GLYMA_05G217300, Dynamin-related protein 5A in Glycine max [I1K693]

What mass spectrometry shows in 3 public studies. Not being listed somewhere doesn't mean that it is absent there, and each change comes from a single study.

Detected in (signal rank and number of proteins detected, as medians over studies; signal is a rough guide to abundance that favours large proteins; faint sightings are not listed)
• radicle	no. 800 of 3100 (1 study)
• root	no. 1300 of 5500 (1 study)
• leaf	no. 1900 of 7200 (1 study)